== MAN1A1 – alpha-1,2-Mannosidase, Equus caballus ==

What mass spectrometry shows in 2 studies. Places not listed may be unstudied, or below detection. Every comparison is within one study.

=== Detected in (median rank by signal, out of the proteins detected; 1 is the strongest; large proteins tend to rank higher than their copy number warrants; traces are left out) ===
- deep digital flexor tendon; rank 2600 of 3900 (1 study)
- superficial digital flexor tendon; rank 3100 of 4600 (1 study)

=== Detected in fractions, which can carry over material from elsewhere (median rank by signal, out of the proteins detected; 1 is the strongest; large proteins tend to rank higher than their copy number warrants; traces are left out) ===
- blood plasma, depleted of abundant proteins; rank 140 of 930 (1 study)

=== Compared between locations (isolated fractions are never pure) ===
- deep digital flexor tendon vs common digital extensor tendon — Equus caballus — 1.8x higher (n=19)